== Homoserine dehydrogenase (hom), Pseudomonas putida [Q88MU8] ==

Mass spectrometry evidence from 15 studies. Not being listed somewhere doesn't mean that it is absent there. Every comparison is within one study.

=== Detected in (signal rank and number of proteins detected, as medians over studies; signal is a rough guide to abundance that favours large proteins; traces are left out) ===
• cultured cells [no. 340 of 2000 (14 studies, middle half 280 to 400)]

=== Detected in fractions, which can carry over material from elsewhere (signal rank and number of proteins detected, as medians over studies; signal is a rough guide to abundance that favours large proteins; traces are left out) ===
• cultured cells, membranes [no. 240 of 2400 (1 study)]

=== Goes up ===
• Pseudomonas putida KT2440 cells in early exponential growth; 30 mM NaF vs no NaF in PP_3125 deletion: 3.3-fold (n=3)
• Pseudomonas putida KT2440 cells in early exponential growth; 0.2 mM NaF vs no NaF in crcB deletion: 2.7-fold (n=3)

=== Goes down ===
• Pseudomonas putida KT2440 wild-type cells carrying plasmid pTE518; 1 g/L isoprenol vs glucose: 1.5-fold (n=2)
• Pseudomonas putida KT2440 carrying an empty vector; 1 g/L isoprenol vs no isoprenol: 1.6-fold (n=4)